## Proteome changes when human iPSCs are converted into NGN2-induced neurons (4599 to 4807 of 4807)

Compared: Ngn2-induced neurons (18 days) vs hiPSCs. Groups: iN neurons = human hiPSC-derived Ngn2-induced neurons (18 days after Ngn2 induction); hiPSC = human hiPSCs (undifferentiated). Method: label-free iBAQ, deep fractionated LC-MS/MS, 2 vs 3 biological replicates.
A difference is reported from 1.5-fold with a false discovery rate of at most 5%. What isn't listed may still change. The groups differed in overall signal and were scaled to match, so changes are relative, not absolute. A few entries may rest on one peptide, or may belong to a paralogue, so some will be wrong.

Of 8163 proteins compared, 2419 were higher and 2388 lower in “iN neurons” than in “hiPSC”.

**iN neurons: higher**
  NUCB2 – Nucleobindin-2; 1.7-fold, 2/2 agree
  SLC25A10 – Mitochondrial dicarboxylate carrier; 1.7-fold, 2/2 agree
  ATP5F1C – ATP synthase F(1) complex subunit gamma, mitochondrial; 1.7-fold, 2/2 agree
  COX5B – Cytochrome c oxidase subunit 5B, mitochondrial; 1.7-fold, 2/2 agree
  HSPG2 – Basement membrane-specific heparan sulfate proteoglycan core protein; 1.7-fold, 2/2 agree
  EXOC7 – Exocyst complex component 7; 1.7-fold, 2/2 agree
  PIN1 – Peptidyl-prolyl cis-trans isomerase NIMA-interacting 1; 1.7-fold, 2/2 agree
  COX6B1 – Cytochrome c oxidase subunit 6B1; 1.7-fold, 2/2 agree
  GRIPAP1 – GRIP1-associated protein 1; 1.7-fold, 2/2 agree
  DCTN2 – Dynactin subunit 2; 1.7-fold, 2/2 agree
  SUMF2 – Inactive C-alpha-formylglycine-generating enzyme 2; 1.7-fold, 2/2 agree
  GSS – Glutathione synthetase; 1.7-fold, 2/2 agree
  RALA – Ras-related protein Ral-A; 1.7-fold, 2/2 agree
  AP2B1 – AP-2 complex subunit beta; 1.7-fold, 2/2 agree
  PITHD1 – PITH domain-containing protein 1; 1.7-fold, 2/2 agree
  FH – Fumarate hydratase, mitochondrial; 1.7-fold, 2/2 agree
  COG3 – Conserved oligomeric Golgi complex subunit 3; 1.7-fold, 2/2 agree
  QDPR – Dihydropteridine reductase; 1.7-fold, 2/2 agree
  RBM5 – RNA-binding protein 5; 1.7-fold, 2/2 agree
  NDUFC2 – NADH dehydrogenase [ubiquinone] 1 subunit C2; 1.7-fold, 2/2 agree
  STAG1 – Cohesin subunit SA-1; 1.7-fold, 2/2 agree
  DTD1 – D-aminoacyl-tRNA deacylase 1; 1.7-fold, 2/2 agree
  ACOT9 – Acyl-coenzyme A thioesterase 9, mitochondrial; 1.7-fold, 2/2 agree
  KIF5B – Kinesin-1 heavy chain; 1.7-fold, 2/2 agree
  MKRN2 – E3 ubiquitin-protein ligase makorin-2; 1.7-fold, 2/2 agree
  CENPV – Centromere protein V; 1.7-fold, 2/2 agree
  GATD3B – Putative glutamine amidotransferase-like class 1 domain-containing protein 3B, mitochondrial; 1.7-fold, 2/2 agree
  RNH1 – Ribonuclease inhibitor; 1.7-fold, 2/2 agree
  TSG101 – Tumor susceptibility gene 101 protein; 1.7-fold, 2/2 agree
  GLB1 – Beta-galactosidase; 1.7-fold, 2/2 agree
  ACADM – Medium-chain specific acyl-CoA dehydrogenase, mitochondrial; 1.7-fold, 2/2 agree
  WASHC5 – WASH complex subunit 5; 1.7-fold, 2/2 agree
  ERO1A – ERO1-like protein alpha; 1.7-fold, 2/2 agree
  ERGIC1 – Endoplasmic reticulum-Golgi intermediate compartment protein 1; 1.7-fold, 2/2 agree
  EDC3 – Enhancer of mRNA-decapping protein 3; 1.7-fold, 2/2 agree
  RAB3B – Ras-related protein Rab-3B; 1.7-fold, 2/2 agree
  ACOT7 – Cytosolic acyl coenzyme A thioester hydrolase; 1.6-fold, 2/2 agree
  ZC3H7B – Zinc finger CCCH domain-containing protein 7B; 1.6-fold, 2/2 agree
  SPG7 – Mitochondrial inner membrane m-AAA protease component paraplegin; 1.6-fold, 2/2 agree
  AP1G1 – AP-1 complex subunit gamma-1; 1.6-fold, 2/2 agree
  USP24 – Ubiquitin carboxyl-terminal hydrolase 24; 1.6-fold, 2/2 agree
  MAPK1 – Mitogen-activated protein kinase 1; 1.6-fold, 2/2 agree
  CMBL – Carboxymethylenebutenolidase homolog; 1.6-fold, 2/2 agree
  MOGS – Mannosyl-oligosaccharide glucosidase; 1.6-fold, 2/2 agree
  UBE2D1 – Ubiquitin-conjugating enzyme E2 D1; 1.6-fold, 2/2 agree
  LYPLAL1 – Lysophospholipase-like protein 1; 1.6-fold, 2/2 agree
  PNPO – Pyridoxine-5'-phosphate oxidase; 1.6-fold, 2/2 agree
  PICALM – Phosphatidylinositol-binding clathrin assembly protein; 1.6-fold, 2/2 agree
  YKT6 – Synaptobrevin homolog YKT6; 1.6-fold, 2/2 agree
  CLTC – Clathrin heavy chain 1; 1.6-fold, 2/2 agree
  GNL1 – Guanine nucleotide-binding protein-like 1; 1.6-fold, 2/2 agree
  UBE4A – Ubiquitin conjugation factor E4 A; 1.6-fold, 2/2 agree
  PIGT – GPI-anchor transamidase component PIGT; 1.6-fold, 2/2 agree
  ADNP – Activity-dependent neuroprotector homeobox protein; 1.6-fold, 2/2 agree
  KTN1 – Kinectin; 1.6-fold, 2/2 agree
  RAB3GAP2 – Rab3 GTPase-activating protein non-catalytic subunit; 1.6-fold, 2/2 agree
  PCYT2 – Ethanolamine-phosphate cytidylyltransferase; 1.6-fold, 2/2 agree
  RPS6KA2 – Ribosomal protein S6 kinase alpha-2; 1.6-fold, 2/2 agree
  LARP4B – La-related protein 4B; 1.6-fold, 2/2 agree
  LIMA1 – LIM domain and actin-binding protein 1; 1.6-fold, 2/2 agree
  HNRNPH2 – Heterogeneous nuclear ribonucleoprotein H2; 1.6-fold, 2/2 agree
  IARS2 – Isoleucine--tRNA ligase, mitochondrial; 1.6-fold, 2/2 agree
  ECHS1 – Enoyl-CoA hydratase, mitochondrial; 1.6-fold, 2/2 agree
  MRPS34 – Small ribosomal subunit protein mS34; 1.6-fold, 2/2 agree
  AFG3L2 – Mitochondrial inner membrane m-AAA protease component AFG3L2; 1.6-fold, 2/2 agree
  TAGLN2 – Transgelin-2; 1.6-fold, 2/2 agree
  ARF4 – ADP-ribosylation factor 4; 1.6-fold, 2/2 agree
  TMEM43 – Transmembrane protein 43; 1.6-fold, 2/2 agree
  PTPN23 – Tyrosine-protein phosphatase non-receptor type 23; 1.6-fold, 2/2 agree
  GAK – Cyclin-G-associated kinase; 1.6-fold, 2/2 agree
  SLTM – SAFB-like transcription modulator; 1.6-fold, 2/2 agree
  YWHAB – 14-3-3 protein beta/alpha; 1.6-fold, 2/2 agree
  FNTB – Protein farnesyltransferase subunit beta; 1.6-fold, 2/2 agree
  PRRC2B – Protein PRRC2B; 1.6-fold, 2/2 agree
  DDX46 – Probable ATP-dependent RNA helicase DDX46; 1.6-fold, 2/2 agree
  FLOT1 – Flotillin-1; 1.6-fold, 2/2 agree
  DYRK1A – Dual specificity tyrosine-phosphorylation-regulated kinase 1A; 1.6-fold, 2/2 agree
  ROCK2 – Rho-associated protein kinase 2; 1.6-fold, 2/2 agree
  USP5 – Ubiquitin carboxyl-terminal hydrolase 5; 1.6-fold, 2/2 agree
  RNPS1 – RNA-binding protein with serine-rich domain 1; 1.6-fold, 2/2 agree
  ARID1B – AT-rich interactive domain-containing protein 1B; 1.6-fold, 2/2 agree
  CCZ1B – Vacuolar fusion protein CCZ1 homolog B; 1.6-fold, 2/2 agree
  LMNA – Prelamin-A/C; 1.6-fold, 2/2 agree
  ATXN2 – Ataxin-2; 1.6-fold, 2/2 agree
  BLVRA – Biliverdin reductase A; 1.6-fold, 2/2 agree
  UQCRC2 – Cytochrome b-c1 complex subunit 2, mitochondrial; 1.6-fold, 2/2 agree
  CARHSP1 – Calcium-regulated heat-stable protein 1; 1.5-fold, 2/2 agree
  DNAJC13 – DnaJ homolog subfamily C member 13; 1.5-fold, 2/2 agree
  HNRNPUL2 – Heterogeneous nuclear ribonucleoprotein U-like protein 2; 1.5-fold, 2/2 agree
  GPAA1 – GPI-anchor transamidase component GPAA1; 1.5-fold, 2/2 agree
  PTPN1 – Tyrosine-protein phosphatase non-receptor type 1; 1.5-fold, 2/2 agree
  NOP58 – Nucleolar protein 58; 1.5-fold, 2/2 agree
  NUP188 – Nucleoporin NUP188; 1.5-fold, 2/2 agree
  EIF2B5 – Translation initiation factor eIF2B subunit epsilon; 1.5-fold, 2/2 agree
  UFD1 – Ubiquitin recognition factor in ER-associated degradation protein 1; 1.5-fold, 2/2 agree
  NDUFV1 – NADH dehydrogenase [ubiquinone] flavoprotein 1, mitochondrial; 1.5-fold, 2/2 agree
  HADH – Hydroxyacyl-coenzyme A dehydrogenase, mitochondrial; 1.5-fold, 2/2 agree
  EIF5B – Eukaryotic translation initiation factor 5B; 1.5-fold, 2/2 agree
  RPS27A – Ubiquitin-ribosomal protein eS31 fusion protein; 1.5-fold, 2/2 agree
  PDHA1 – Pyruvate dehydrogenase E1 component subunit alpha, somatic form, mitochondrial; 1.5-fold, 2/2 agree

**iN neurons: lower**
  PSMD12 – 26S proteasome non-ATPase regulatory subunit 12; 1.6-fold, 2/2 agree
  RARS1 – Arginine--tRNA ligase, cytoplasmic; 1.6-fold, 2/2 agree
  NUCB1 – Nucleobindin-1; 1.6-fold, 2/2 agree
  NSUN2 – RNA cytosine C(5)-methyltransferase NSUN2; 1.6-fold, 2/2 agree
  PRPF8 – Pre-mRNA-processing-splicing factor 8; 1.6-fold, 2/2 agree
  NUP205 – Nuclear pore complex protein Nup205; 1.6-fold, 2/2 agree
  PARK7 – Parkinson disease protein 7; 1.6-fold, 2/2 agree
  EFTUD2 – 116 kDa U5 small nuclear ribonucleoprotein component; 1.6-fold, 2/2 agree
  CNDP2 – Cytosolic non-specific dipeptidase; 1.6-fold, 2/2 agree
  ST13 – Hsc70-interacting protein; 1.6-fold, 2/2 agree
  SF3A2 – Splicing factor 3A subunit 2; 1.6-fold, 2/2 agree
  CEBPZ – CCAAT/enhancer-binding protein zeta; 1.6-fold, 2/2 agree
  SRSF7 – Serine/arginine-rich splicing factor 7; 1.6-fold, 2/2 agree
  TOX4 – TOX high mobility group box family member 4; 1.6-fold, 2/2 agree
  POLDIP3 – Polymerase delta-interacting protein 3; 1.6-fold, 2/2 agree
  ELAVL1 – ELAV-like protein 1; 1.6-fold, 2/2 agree
  TIMM10 – Mitochondrial import inner membrane translocase subunit Tim10; 1.6-fold, 2/2 agree
  EIF4A1 – Eukaryotic initiation factor 4A-I; 1.6-fold, 2/2 agree
  UPF1 – Regulator of nonsense transcripts 1; 1.6-fold, 2/2 agree
  GARS1 – Glycine--tRNA ligase; 1.6-fold, 2/2 agree
  SMAD4 – Mothers against decapentaplegic homolog 4; 1.6-fold, 2/2 agree
  HNRNPA1 – Heterogeneous nuclear ribonucleoprotein A1; 1.6-fold, 2/2 agree
  PSMD10 – 26S proteasome non-ATPase regulatory subunit 10; 1.6-fold, 2/2 agree
  PACSIN2 – Protein kinase C and casein kinase substrate in neurons protein 2; 1.6-fold, 2/2 agree
  CCT2 – T-complex protein 1 subunit beta; 1.6-fold, 2/2 agree
  MED20 – Mediator of RNA polymerase II transcription subunit 20; 1.6-fold, 2/2 agree
  PSME2 – Proteasome activator complex subunit 2; 1.6-fold, 2/2 agree
  POLR3A – DNA-directed RNA polymerase III subunit RPC1; 1.6-fold, 2/2 agree
  EEF1D – Elongation factor 1-delta; 1.6-fold, 2/2 agree
  PRRC2C – Protein PRRC2C; 1.6-fold, 2/2 agree
  THOC3 – THO complex subunit 3; 1.6-fold, 2/2 agree
  MRPS18A – Large ribosomal subunit protein mL66; 1.6-fold, 2/2 agree
  DNAJA3 – DnaJ homolog subfamily A member 3, mitochondrial; 1.6-fold, 2/2 agree
  PGD – 6-phosphogluconate dehydrogenase, decarboxylating; 1.6-fold, 2/2 agree
  RPRD2 – Regulation of nuclear pre-mRNA domain-containing protein 2; 1.6-fold, 2/2 agree
  HM13 – Signal peptide peptidase; 1.6-fold, 2/2 agree
  THRAP3 – Thyroid hormone receptor-associated protein 3; 1.6-fold, 2/2 agree
  CHTOP – Chromatin target of PRMT1 protein; 1.6-fold, 2/2 agree
  OBSL1 – Obscurin-like protein 1; 1.6-fold, 2/2 agree
  CTNND1 – Catenin delta-1; 1.6-fold, 2/2 agree
  CTNNBL1 – Beta-catenin-like protein 1; 1.6-fold, 2/2 agree
  RPL35 – Large ribosomal subunit protein uL29; 1.6-fold, 2/2 agree
  ANKRD17 – Ankyrin repeat domain-containing protein 17; 1.6-fold, 2/2 agree
  TCP1 – T-complex protein 1 subunit alpha; 1.6-fold, 2/2 agree
  EIF3D – Eukaryotic translation initiation factor 3 subunit D; 1.6-fold, 2/2 agree
  ERP44 – Endoplasmic reticulum resident protein 44; 1.6-fold, 2/2 agree
  CEP131 – Centrosomal protein of 131 kDa; 1.6-fold, 2/2 agree
  ARL2 – ADP-ribosylation factor-like protein 2; 1.6-fold, 2/2 agree
  PHB1 – Prohibitin 1; 1.6-fold, 2/2 agree
  TUBB6 – Tubulin beta-6 chain; 1.6-fold, 2/2 agree
  NUDT9 – ADP-ribose pyrophosphatase, mitochondrial; 1.6-fold, 2/2 agree
  HCFC1 – Host cell factor 1; 1.6-fold, 2/2 agree
  SNRPA – U1 small nuclear ribonucleoprotein A; 1.6-fold, 2/2 agree
  BAG6 – Large proline-rich protein BAG6; 1.6-fold, 2/2 agree
  GPC4 – Glypican-4; 1.6-fold, 2/2 agree
  DDX39A – ATP-dependent RNA helicase DDX39A; 1.6-fold, 2/2 agree
  CCDC47 – PAT complex subunit CCDC47; 1.6-fold, 2/2 agree
  CTPS1 – CTP synthase 1; 1.6-fold, 2/2 agree
  DTYMK – Thymidylate kinase; 1.6-fold, 2/2 agree
  DDI2 – Protein DDI1 homolog 2; 1.6-fold, 2/2 agree
  ZNF445 – Zinc finger protein 445; 1.6-fold, 2/2 agree
  CUL1 – Cullin-1; 1.6-fold, 2/2 agree
  TRUB1 – Pseudouridylate synthase TRUB1; 1.6-fold, 2/2 agree
  SAFB2 – Scaffold attachment factor B2; 1.6-fold, 2/2 agree
  FXR1 – RNA-binding protein FXR1; 1.6-fold, 2/2 agree
  SSU72 – RNA polymerase II subunit A C-terminal domain phosphatase SSU72; 1.6-fold, 2/2 agree
  PLRG1 – Pleiotropic regulator 1; 1.6-fold, 2/2 agree
  RBM10 – RNA-binding protein 10; 1.6-fold, 2/2 agree
  HSPA8 – Heat shock cognate 71 kDa protein; 1.6-fold, 2/2 agree
  OCIAD1 – OCIA domain-containing protein 1; 1.6-fold, 2/2 agree
  ROCK1 – Rho-associated protein kinase 1; 1.6-fold, 2/2 agree
  TUBGCP2 – Gamma-tubulin complex component 2; 1.6-fold, 2/2 agree
  PFDN6 – Prefoldin subunit 6; 1.6-fold, 2/2 agree
  NUP85 – Nuclear pore complex protein Nup85; 1.6-fold, 2/2 agree
  HNRNPU – Heterogeneous nuclear ribonucleoprotein U; 1.6-fold, 2/2 agree
  NSFL1C – NSFL1 cofactor p47; 1.6-fold, 2/2 agree
  PLOD3 – Multifunctional procollagen lysine hydroxylase and glycosyltransferase LH3; 1.6-fold, 2/2 agree
  WDFY1 – WD repeat and FYVE domain-containing protein 1; 1.5-fold, 2/2 agree
  HIKESHI – Protein Hikeshi; 1.5-fold, 2/2 agree
  SNRNP70 – U1 small nuclear ribonucleoprotein 70 kDa; 1.5-fold, 2/2 agree
  OAT – Ornithine aminotransferase, mitochondrial; 1.5-fold, 2/2 agree
  TBRG4 – FAST kinase domain-containing protein 4; 1.5-fold, 2/2 agree
  CDV3 – Protein CDV3 homolog; 1.5-fold, 2/2 agree
  SNRPD3 – Small nuclear ribonucleoprotein Sm D3; 1.5-fold, 2/2 agree
  UBLCP1 – Ubiquitin-like domain-containing CTD phosphatase 1; 1.5-fold, 2/2 agree
  PPP4R2 – Serine/threonine-protein phosphatase 4 regulatory subunit 2; 1.5-fold, 2/2 agree
  PRMT3 – Protein arginine N-methyltransferase 3; 1.5-fold, 2/2 agree
  TAB1 – TGF-beta-activated kinase 1 and MAP3K7-binding protein 1; 1.5-fold, 2/2 agree
  IGF2R – Cation-independent mannose-6-phosphate receptor; 1.5-fold, 2/2 agree
  ZNF532 – Zinc finger protein 532; 1.5-fold, 2/2 agree
  TPD52L2 – Tumor protein D54; 1.5-fold, 2/2 agree
  SNX2 – Sorting nexin-2; 1.5-fold, 2/2 agree
  CDK4 – Cyclin-dependent kinase 4; 1.5-fold, 2/2 agree
  SRPRB – Signal recognition particle receptor subunit beta; 1.5-fold, 2/2 agree
  SMARCAD1 – SWI/SNF-related matrix-associated actin-dependent regulator of chromatin subfamily A containing DEAD/H box 1; 1.5-fold, 2/2 agree
  PGM2 – Phosphopentomutase; 1.5-fold, 2/2 agree
  PAK1IP1 – p21-activated protein kinase-interacting protein 1; 1.5-fold, 2/2 agree
  GMPPA – Mannose-1-phosphate guanylyltransferase regulatory subunit alpha; 1.5-fold, 2/2 agree
  BDH2 – Dehydrogenase/reductase SDR family member 6; 1.5-fold, 2/2 agree
  ADH5 – Alcohol dehydrogenase class-3; 1.5-fold, 2/2 agree
  MTPN – Myotrophin; 1.5-fold, 2/2 agree
  EIF4A3 – Eukaryotic initiation factor 4A-III; 1.5-fold, 2/2 agree
  RUVBL2 – RuvB-like 2; 1.5-fold, 2/2 agree
  ZNF787 – Zinc finger protein 787; 1.5-fold, 2/2 agree
  SRP54 – Signal recognition particle subunit SRP54; 1.5-fold, 2/2 agree
  HNRNPA3 – Heterogeneous nuclear ribonucleoprotein A3; 1.5-fold, 2/2 agree
  EHMT2 – Histone-lysine N-methyltransferase EHMT2; 1.5-fold, 2/2 agree
  BANF1 – Barrier-to-autointegration factor; 1.5-fold, 2/2 agree
  PSMD2 – 26S proteasome non-ATPase regulatory subunit 2; 1.5-fold, 2/2 agree